## UBA52 (Ubiquitin-ribosomal protein eL40 fusion protein) in Canis lupus

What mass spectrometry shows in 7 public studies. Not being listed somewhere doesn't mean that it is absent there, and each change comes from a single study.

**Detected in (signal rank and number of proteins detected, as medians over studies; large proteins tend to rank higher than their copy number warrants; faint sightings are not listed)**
* mammary gland stroma; rank 20 of 160 (1 study)
* cerebrospinal fluid; rank 54 of 1000 (1 study)
* mammary tumor; rank 400 of 2000 (1 study)

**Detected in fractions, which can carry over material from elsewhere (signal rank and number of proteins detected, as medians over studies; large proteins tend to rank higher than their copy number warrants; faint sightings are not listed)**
* cerebrospinal fluid, extracellular vesicles; rank 43 of 1300 (1 study)
* cerebrospinal fluid, SEC fraction 4; rank 68 of 1100 (1 study)
* bone marrow mesenchymal stem cells, culture medium; rank 66 of 560 (1 study)
* adipose-derived mesenchymal stem cells, culture medium; rank 92 of 580 (2 studies, 89 to 96)
* cerebrospinal fluid, depleted of abundant proteins; rank 220 of 1100 (1 study)

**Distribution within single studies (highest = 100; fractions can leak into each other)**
* fractions of cerebrospinal fluid: extracellular vesicles 100, whole 71, SEC fraction 4 68, depleted of abundant proteins 10, down to SEC fraction 5 1

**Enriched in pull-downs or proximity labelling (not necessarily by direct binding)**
* BirA*-Afadin fusions vs BirA* alone, in streptavidin pull-downs of biotinylated proteins from MDCK T23 cells: 5.2-fold (n=2)

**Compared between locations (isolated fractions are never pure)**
* SEC fraction 3 vs SEC fraction 5, in pooled cerebrospinal fluid from dogs: 60-fold higher (n=3)